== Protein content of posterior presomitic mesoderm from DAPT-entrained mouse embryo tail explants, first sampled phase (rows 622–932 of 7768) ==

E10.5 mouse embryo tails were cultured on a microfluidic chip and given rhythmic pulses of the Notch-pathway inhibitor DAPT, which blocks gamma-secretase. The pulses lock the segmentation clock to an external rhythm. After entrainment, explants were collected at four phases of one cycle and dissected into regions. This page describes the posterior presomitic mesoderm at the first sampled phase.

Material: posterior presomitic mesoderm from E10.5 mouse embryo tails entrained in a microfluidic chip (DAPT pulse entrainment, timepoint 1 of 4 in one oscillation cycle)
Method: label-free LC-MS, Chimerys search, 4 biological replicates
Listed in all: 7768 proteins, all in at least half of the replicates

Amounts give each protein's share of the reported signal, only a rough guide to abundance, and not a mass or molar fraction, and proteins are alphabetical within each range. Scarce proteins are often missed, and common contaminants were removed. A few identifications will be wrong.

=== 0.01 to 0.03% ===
Abce1 – ATP-binding cassette sub-family E member 1
Abcf2 – ATP-binding cassette sub-family F member 2
Acadl – Long-chain-specific acyl-CoA dehydrogenase, mitochondrial
Acads – Short-chain specific acyl-CoA dehydrogenase, mitochondrial
Acat3 – Acetyl-Coenzyme A acetyltransferase 3
Actl6a – Actin-like 6A, isoform CRA_a
Adnp – Activity-dependent neuroprotector homeobox protein
Adprh – ADP-ribosylhydrolase ARH1
Afdn – Afadin
Ahctf1 – Protein ELYS
Ahsa1 – Putative uncharacterized protein
Aimp1 – Aminoacyl tRNA synthase complex-interacting multifunctional protein 1
Ak2 – Adenylate kinase 2, mitochondrial
Aldh7a1 – Alpha-aminoadipic semialdehyde dehydrogenase
Alyref – THO complex subunit 4
Anp32e – Acidic leucine-rich nuclear phosphoprotein 32 family member E
Anxa2 – Annexin A2
Anxa6 – Annexin
Apex1 – DNA-(apurinic or apyrimidinic site) lyase
Api5 – Putative uncharacterized protein
Arpc2 – Actin-related protein 2/3 complex subunit 2
Arpc3 – Actin-related protein 2/3 complex subunit 3
Atp5f1e – ATP synthase F(1) complex subunit epsilon, mitochondrial
Atp5pb – ATP synthase, H+ transporting, mitochondrial F0 complex, subunit b, isoform 1
Atp5po – ATP synthase peripheral stalk subunit OSCP, mitochondrial
Atp6v1a – V-type proton ATPase catalytic subunit A
Atxn10 – Ataxin-10
Atxn2l – Ataxin-2-like protein
Bclaf1 – Bcl-2-associated transcription factor 1
Brd4 – Bromodomain-containing protein 4
Bsg – Basigin
Btf3 – Transcription factor BTF3
Bud31 – Protein BUD31 homolog
C1qbp – Complement component 1 Q subcomponent-binding protein, mitochondrial
Capza1 – Putative uncharacterized protein
Casp3 – Caspase-3
Casp6 – Caspase-6
Cbr1 – Carbonyl reductase 1
Ccar1 – Cell division cycle and apoptosis regulator protein 1
Ccdc43 – Coiled-coil domain-containing protein 43
Cdv3 – Protein CDV3
Celf1 – CUG triplet repeat, RNA binding protein 1, isoform CRA_b
Cherp – Calcium homeostasis endoplasmic reticulum protein
Chordc1 – Cysteine and histidine-rich domain-containing protein 1
Chuk – Inhibitor of nuclear factor kappa-B kinase subunit alpha
Clic1 – Chloride intracellular channel protein 1
Clic4 – Chloride intracellular channel protein 4
Cndp2 – Cytosolic non-specific dipeptidase
Cnot1 – CCR4-NOT transcription complex subunit 1
Cnpy2 – Protein canopy homolog 2
Copb1 – Coatomer subunit beta
Copg1 – Coatomer subunit gamma-1
Cops2 – COP9 signalosome complex subunit 2
Cops5 – COP9 signalosome complex subunit 5
Coro1c – Coronin
Cotl1 – Coactosin-like protein
Cox4i1 – Cytochrome c oxidase subunit 4 isoform 1, mitochondrial
Cpsf6 – Cleavage and polyadenylation-specificity factor subunit 6
Csnk2a2 – Putative uncharacterized protein
Csnk2b – Casein kinase II subunit beta
Ctnnd1 – Catenin delta-1
Cul1 – Cullin-1
Cul4b – Cullin-4B
Dbi – Acyl-CoA-binding protein
Dbn1 – Putative uncharacterized protein
Dctn1 – Dynactin subunit 1
Dctn2 – Dynactin 2
Ddah2 – Putative hydrolase DDAH2
Ddx19a – ATP-dependent RNA helicase DDX19A
Ddx23 – DEAD (Asp-Glu-Ala-Asp) box polypeptide 23
Ddx6 – Probable ATP-dependent RNA helicase DDX6
Dhfr – Dihydrofolate reductase
Dis3 – Exosome complex exonuclease RRP44
Dkc1 – H/ACA ribonucleoprotein complex subunit DKC1
Dlat – Dihydrolipoyllysine-residue acetyltransferase component of pyruvate dehydrogenase complex, mitochondrial
Dlst – Dihydrolipoyllysine-residue succinyltransferase component of 2-oxoglutarate dehydrogenase complex, mitochondrial
Dnajc13 – DnaJ heat shock protein family (Hsp40) member C13
Dnm1l – Putative uncharacterized protein
Dnm2 – Dynamin-2
Dnttip2 – Deoxynucleotidyltransferase terminal-interacting protein 2
Dock7 – Dedicator of cytokinesis protein 7
Dsp – Desmoplakin
Dynll2 – Dynein light chain 2, cytoplasmic
Edc4 – Enhancer of mRNA decapping 4, isoform CRA_b
Eif2a – Eukaryotic translation initiation factor 2A
Eif3l – Eukaryotic translation initiation factor 3 subunit L
Eif4a2 – Eukaryotic translation initiation factor 4A2
Eif4e – Putative uncharacterized protein
Eif4g2 – Eukaryotic translation initiation factor 4 gamma 2
Eif4g3 – Eukaryotic translation initiation factor 4 gamma 3
Eif5a2 – Eukaryotic translation initiation factor 5A-2
Eif5b – Eukaryotic translation initiation factor 5B
Eloc – Elongin-C
Elp2 – Elongator complex protein 2
Epb41l3 – 130kDa Protein 4.1B MEF cell isoform
Erh – Enhancer of rudimentary homolog
Etfb – Electron transfer flavoprotein subunit beta
Ewsr1 – RNA-binding protein EWS
Farsa – Phenylalanine--tRNA ligase alpha subunit
Farsb – Phenylalanine--tRNA ligase beta subunit
Fbln1 – Fibulin-1
Fdps – Farnesyl pyrophosphate synthase
Fen1 – Flap endonuclease 1
Fgfr1 – Fibroblast growth factor receptor 1
Fkbp1a – Peptidyl-prolyl cis-trans isomerase FKBP1A
Fxr1 – RNA-binding protein FXR1
G6pdx – Glucose-6-phosphate 1-dehydrogenase X
Galk1 – Galactokinase 1
Glod4 – Glyoxalase domain-containing protein 4
Glrx3 – Glutaredoxin-3
Glud1 – Glutamate dehydrogenase 1, mitochondrial
Gm10073 – Uncharacterized protein
Gm20425 – Uncharacterized protein
Gm20431 – Predicted gene 20431
Gnai2 – Guanine nucleotide-binding protein G(i) subunit alpha-2
Gnb2 – Guanine nucleotide-binding protein G(I)/G(S)/G(T) subunit beta-2
Gpc3 – Putative uncharacterized protein
Grpel1 – GrpE protein homolog
Gstp1 – Glutathione S-transferase P 1
H2az2 – Histone H2A
Hadh – Hydroxyacyl-coenzyme A dehydrogenase, mitochondrial
Hadhb – Trifunctional enzyme subunit beta, mitochondrial
Hapln1 – Hyaluronan and proteoglycan link protein 1
Hars – Histidine--tRNA ligase, cytoplasmic
Hbb-bh1 – Hemoglobin subunit beta-H1
Hdgfl2 – Hepatoma-derived growth factor-related protein 2
Hells – Lymphocyte-specific helicase
Hint1 – Adenosine 5'-monophosphoramidase HINT1
Hmga1 – Putative uncharacterized protein
Hmga2 – High mobility group protein HMGI-C
Hmgcs1 – Putative uncharacterized protein
Hook3 – Protein Hook homolog 3
Hp1bp3 – Heterochromatin protein 1-binding protein 3
Hsd17b10 – 3-hydroxyacyl-CoA dehydrogenase type-2
Hsd17b4 – Peroxisomal multifunctional enzyme type 2
Idh3b – Isocitrate dehydrogenase
Ilf2 – Putative uncharacterized protein
Ilk – Scaffold protein ILK
Iqgap1 – Ras GTPase-activating-like protein IQGAP1
Isyna1 – Inositol-3-phosphate synthase 1
Itgb1 – Integrin beta-1
Jpt2 – Jupiter microtubule associated homolog 2
Khdrbs1 – KH domain-containing, RNA-binding, signal transduction-associated protein 1
Kif15 – Kinesin-like protein KIF15
Kif2a – Kinesin-like protein
Kpna2 – Importin subunit alpha
Krt18 – Keratin, type I cytoskeletal 18
Lap3 – Cytosol aminopeptidase
Larp7 – La-related protein 7
Lasp1 – LIM and SH3 protein 1, isoform CRA_b
Ldhb – L-lactate dehydrogenase B chain
Lima1 – LIM domain and actin-binding protein 1
Lonp1 – Lon protease homolog, mitochondrial
Lrrc59 – Leucine-rich repeat-containing protein 59
Lsm4 – LSM4 homolog, U6 small nuclear RNA associated (S. cerevisiae), isoform CRA_b
Macf1 – Microtubule-actin cross-linking factor 1
Macroh2a1 – Core histone macro-H2A.1
Manf – Mesencephalic astrocyte-derived neurotrophic factor
Map4 – Microtubule-associated protein 4
Mapk1 – Mitogen-activated protein kinase 1
Mapre1 – Microtubule-associated protein, RP/EB family, member 1
Marcks – Myristoylated alanine-rich C-kinase substrate
Mars1 – Methionine--tRNA ligase, cytoplasmic
Metap2 – Methionine aminopeptidase 2
Mta2 – Metastasis-associated protein MTA2
Mtap – S-methyl-5'-thioadenosine phosphorylase
Mthfd1l – Monofunctional C1-tetrahydrofolate synthase, mitochondrial
Mtrex – Exosome RNA helicase MTR4
Mtx1 – Metaxin-1
Myef2 – Myelin expression factor 2
Myo1b – Myo1b protein
Naa50 – N-alpha-acetyltransferase 50
Nars1 – Asparagine--tRNA ligase, cytoplasmic
Nat10 – RNA cytidine acetyltransferase
Ncapd2 – Condensin complex subunit 1
Ndufs1 – NADH-ubiquinone oxidoreductase 75 kDa subunit, mitochondrial
Nid2 – Nidogen-2
Nif3l1 – NIF3-like protein 1
Nme1 – Nucleoside diphosphate kinase A
Nmral1 – NmrA-like family domain-containing protein 1
Nolc1 – Nucleolar and coiled-body phosphoprotein 1
Nop2 – Probable 28S rRNA (cytosine-C(5))-methyltransferase
Nop58 – Nucleolar protein 58
Npepps – Puromycin-sensitive aminopeptidase
Nsun2 – Uncharacterized protein
Nt5dc2 – 5'-nucleotidase domain containing 2
Nucb1 – Nucleobindin-1
Nudt21 – Cleavage and polyadenylation specificity factor subunit 5
Nup133 – Nuclear pore complex protein Nup133
Nup155 – Nucleoporin 155
Nup205 – MCG21756, isoform CRA_a
Nup93 – Nuclear pore complex protein Nup93
Nup98 – Nuclear pore complex protein Nup98-Nup96
Nxf1 – Nuclear RNA export factor 1
Obsl1 – Obscurin-like protein 1
Ola1 – Obg-like ATPase 1
Oxct1 – Succinyl-CoA:3-ketoacid coenzyme A transferase 1, mitochondrial
Pak2 – Serine/threonine-protein kinase PAK 2
Pdcd5 – Programmed cell death protein 5
Pdcd6ip – Programmed cell death 6-interacting protein
Pdhb – Pyruvate dehydrogenase E1 component subunit beta, mitochondrial
Pdlim4 – PDZ and LIM domain protein 4
Pdlim5 – PDZ and LIM domain protein 5
Pds5a – Sister chromatid cohesion protein PDS5 homolog A
Pds5b – Sister chromatid cohesion protein PDS5 homolog B
Pfdn2 – Prefoldin subunit 2
Pgm1 – Pgm2 protein
Pin4 – Peptidyl-prolyl cis-trans isomerase NIMA-interacting 4
Plaa – Phospholipase A-2-activating protein
Pnn – Pinin
Polr2b – DNA-directed RNA polymerase II subunit RPB2
Ppm1g – Protein phosphatase 1G
Ppp1r12a – Protein phosphatase 1 regulatory subunit 12A
Ppp2r1b – Serine/threonine-protein phosphatase 2A 65 kDa regulatory subunit A beta isoform
Ppp2r2a – Serine/threonine-protein phosphatase 2A 55 kDa regulatory subunit B
Prdx4 – Peroxiredoxin-4
Prmt5 – Protein arginine N-methyltransferase 5
Prpf40a – Pre-mRNA-processing factor 40 homolog A
Prpf6 – Pre-mRNA-processing factor 6
Prps1l3 – Phosphoribosyl pyrophosphate synthetase 1-like 3
Psap – Putative uncharacterized protein
Psma2 – Proteasome subunit alpha type
Psmb2 – Proteasome subunit beta type-2
Psmb4 – Proteasome subunit beta type-4
Psmb7 – Proteasome subunit beta type-7
Psmd1 – 26S proteasome non-ATPase regulatory subunit 1
Psmd4 – Putative uncharacterized protein
Psmd7 – 26S proteasome non-ATPase regulatory subunit 7
Psmd8 – 26S proteasome non-ATPase regulatory subunit 8
Psme1 – Proteasome activator complex subunit 1
Psme3 – Proteasome activator complex subunit 3
Ptbp2 – Polypyrimidine tract-binding protein 2
Ptpn11 – Tyrosine-protein phosphatase non-receptor type 11
Pus7l – Pseudouridylate synthase PUS7L
Pycr2 – Pyrroline-5-carboxylate reductase
Pygb – Alpha-1,4 glucan phosphorylase
Rab11b – RAS oncogene family protein
Rab35 – Ras-related protein Rab-35
Rac1 – Putative uncharacterized protein
Ranbp3 – Ran-binding protein 3
Rbbp4 – Histone-binding protein RBBP4
Rcc1 – Rcc1 protein
Rcn1 – Reticulocalbin-1
Rcn2 – Putative uncharacterized protein
Rnh1 – Ribonuclease inhibitor
Rpa1 – Replication protein A 70 kDa DNA-binding subunit
Rpl22l1 – Ribosomal protein eL22-like 1
Rpn2 – Putative uncharacterized protein
Rps15 – Small ribosomal subunit protein uS19
Rps6ka3 – Ribosomal protein S6 kinase alpha-3
Rrm2 – Ribonucleoside-diphosphate reductase subunit M2
Sap18b – Histone deacetylase complex subunit SAP18
Sarnp – SAP domain-containing ribonucleoprotein
Sart1 – U4/U6.U5 tri-snRNP-associated protein 1
Sart3 – Spliceosome associated factor 3, U4/U6 recycling protein
Sdhb – Succinate dehydrogenase [ubiquinone] iron-sulfur subunit, mitochondrial
Sec31a – Protein transport protein Sec31A
Septin7 – Septin-7
Sf1 – Splicing factor 1
Sgta – Putative uncharacterized protein
Sh3bgrl – Adapter Sh3bgrl
Shmt1 – Serine hydroxymethyltransferase, cytosolic
Slc25a13 – Electrogenic aspartate/glutamate antiporter SLC25A13, mitochondrial
Slc25a5 – ADP/ATP translocase 2
Slc3a2 – Amino acid transporter heavy chain SLC3A2
Smchd1 – Structural maintenance of chromosomes flexible hinge domain-containing protein 1
Snrpa – U1 small nuclear ribonucleoprotein A
Snu13 – NHP2-like protein 1
Snw1 – SNW domain-containing protein 1
Snx1 – Putative uncharacterized protein
Srp68 – Signal recognition particle subunit SRP68
Srp72 – Signal recognition particle subunit SRP72
Srsf6 – Serine/arginine-rich splicing factor 6
Suclg1 – Succinate--CoA ligase [ADP/GDP-forming] subunit alpha, mitochondrial
Sugt1 – Protein SGT1 homolog
Sumo2 – Small ubiquitin-related modifier 2
Supt5h – Transcription elongation factor SPT5
Supt6h – Transcription elongation factor SPT6
Syne2 – Nesprin-2
Tars1 – Threonine--tRNA ligase 1, cytoplasmic
Tbca – Tubulin-specific chaperone A
Tcea1 – Transcription elongation factor A protein 1
Tcof1 – Treacle protein
Tjp1 – Tight junction protein ZO-1
Tjp2 – Tight junction protein 2
Tmed10 – Transmembrane emp24 domain-containing protein 10
Tomm70a – MKIAA0719 protein
Tpm2 – Tropomyosin beta chain
Tra2a – Transformer-2 protein homolog alpha
Tubb4b – Tubulin beta-4B chain
Twf1 – Twinfilin-1
U2af1 – MCG14259, isoform CRA_a
U2af2 – Splicing factor U2AF 65 kDa subunit
U2surp – U2 snRNP-associated SURP motif-containing protein
Ube2i – SUMO-conjugating enzyme UBC9
Ubfd1 – Ubiquitin domain-containing protein UBFD1
Ubr4 – E3 ubiquitin-protein ligase UBR4
Ubtf – Nucleolar transcription factor 1
Uchl1 – Ubiquitin carboxyl-terminal hydrolase isozyme L1
Uchl3 – Ubiquitin carboxyl-terminal hydrolase isozyme L3
Uso1 – General vesicular transport factor p115
Usp47 – Ubiquitin carboxyl-terminal hydrolase 47
Usp7 – Ubiquitin carboxyl-terminal hydrolase 7
Vps35 – Vacuolar protein sorting-associated protein 35
Wars1 – Putative uncharacterized protein
Xpo1 – Exportin-1
Yars – Tyrosine--tRNA ligase
Ythdf3 – YTH domain-containing family protein 3
Zc3h15 – Zinc finger CCCH domain-containing protein 15
Zfp638 – Zinc finger protein 638
Zyx – Zyxin